Oryza sativa LOC_Os03g32630 (ABC transporter family protein, expressed)

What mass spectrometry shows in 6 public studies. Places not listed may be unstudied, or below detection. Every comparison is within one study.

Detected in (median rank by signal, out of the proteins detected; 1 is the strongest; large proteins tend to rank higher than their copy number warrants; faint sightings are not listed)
shoot; rank 1500 of 4300 (1 study)
anther; rank 970 of 1700 (1 study)
shoot (Oryza sativa with Rhizoctonia solani); rank 1600 of 4300 (1 study)
leaf; rank 1300 of 2900 (3 studies, 530 to 2300)
leaf (Oryza sativa with Magnaporthe oryzae); rank 1300 of 2300 (1 study)
seedling; rank 2000 of 4200 (1 study)